**Cldn6, Claudin-6, Mus musculus**

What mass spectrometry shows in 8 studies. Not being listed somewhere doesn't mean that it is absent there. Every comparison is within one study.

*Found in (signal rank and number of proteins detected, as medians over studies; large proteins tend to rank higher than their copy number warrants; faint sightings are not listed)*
pancreatic cancer cells [rank 1200 of 7100 (1 study)]
KP-1 cells [rank 1300 of 3600 (1 study)]
KPK cells [rank 1800 of 3700 (1 study)]
kidney medullary cells [rank 2200 of 4200 (1 study)]
pancreatic epithelial cells [rank 2600 of 5400 (1 study)]
embryo [rank 2900 of 5700 (1 study)]
MH22a cells [rank 3100 of 6300 (1 study)]
pancreatic cancer organoids [rank 3000 of 5100 (1 study)]
gastruloids [rank 3500 of 5500 (1 study)]

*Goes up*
mouse E14Tg2a embryonic stem cells | serum/LIF steady state vs 2iL ground state | quantified only in SL steady state (n=3)
mouse E14Tg2a embryonic stem cells | epiblast-like stem cells (72 h) vs 2iL ground state | quantified only in EpiLSC (n=3)
mouse E14Tg2a embryonic stem cells | 2iL to serum/LIF for 3 days vs 2iL | quantified only in SL day 3 (n=3)
mouse E14Tg2a embryonic stem cells | 2iL to serum/LIF for 7 days vs 2iL | quantified only in SL day 7 (n=3)

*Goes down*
mouse embryonic stem cell-derived gastruloids | 48 h vs 0 h | 1.6-fold (n=3)
mouse embryonic stem cell-derived gastruloids | 72 h vs 0 h | 2.3-fold (n=3)
mouse embryonic stem cell-derived gastruloids | 96 h vs 0 h | 1.8-fold (n=3)
mouse MH22a hepatoma cells | tirapazamine-resistant subline (kept in 5 µM tirapazamine) vs parental line | 2.1-fold (n=3)

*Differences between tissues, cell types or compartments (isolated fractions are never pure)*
FACS-sorted cells from mouse embryonic stem cell-derived gastruloids | RFP-positive vs reporter-negative cells | quantified only in RFP-positive (n=3)